Fstl5 (Follistatin-related protein 5), Mus musculus

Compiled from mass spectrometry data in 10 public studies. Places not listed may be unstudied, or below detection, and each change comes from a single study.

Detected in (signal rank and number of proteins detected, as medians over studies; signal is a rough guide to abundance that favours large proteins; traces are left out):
* cerebrospinal fluid [no. 900 of 1900 (4 studies, 480 to 1100)]
* olfactory bulb [no. 1400 of 4800 (2 studies, 1300 to 1500)]
* calvaria [no. 1700 of 4600 (1 study)]
* pelvis [no. 4300 of 6100 (1 study)]
* brain [no. 6800 of 11000 (1 study)]

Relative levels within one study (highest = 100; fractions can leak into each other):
* olfactory bulb 100, septum 9, tectum 9, hippocampus 8, down to frontal cortex 6

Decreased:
* 4 weeks vs 1 week of age, in brain of C57BL/6J mice: 1.6x (n=9)
* Tmed6 knockdown vs control, in mouse MIN6 pancreatic beta-cells: 1.7x (n=4)